SM 18:2;O2/24:0

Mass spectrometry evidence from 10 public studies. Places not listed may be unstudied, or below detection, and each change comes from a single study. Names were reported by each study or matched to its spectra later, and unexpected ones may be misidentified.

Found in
• blood plasma (Mus musculus)	3 studies
• superior frontal white matter (Homo sapiens)	1 study
• superior parietal white matter (Homo sapiens)	1 study
• blood plasma (Homo sapiens)	1 study
• HT-1080 cells (Homo sapiens)	1 study
• kidney (Mus musculus)	1 study
• heart (Mus musculus)	1 study
• lung (Mus musculus)	1 study
• lung (Mus musculus with Mycobacterium tuberculosis)	1 study
• heart ventricle (Mus musculus)	1 study

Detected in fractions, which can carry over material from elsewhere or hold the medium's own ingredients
• skeletal muscle, mitochondria (Homo sapiens)	1 study
• kidney cortex, mitochondria (Rattus norvegicus)	1 study

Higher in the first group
• dilated cardiomyopathy vs non-transgenic, both on standard chow — ventricles of 26-week-old female mice — 1.9x (n=8)
• dilated cardiomyopathy vs non-transgenic, both on standard chow — ventricles of 26-week-old male mice — 1.7x (n=7)

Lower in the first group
• alkylglycerol diet vs standard chow, in dilated cardiomyopathy — blood plasma of 26-week-old female mice — 2x (n=7)
• alkylglycerol diet vs standard chow, in non-transgenic mice — blood plasma of 26-week-old female mice — 2.7x (n=11)
• FTD with GRN mutation vs controls — postmortem superior frontal white matter of human brain — 2.1x (n=6)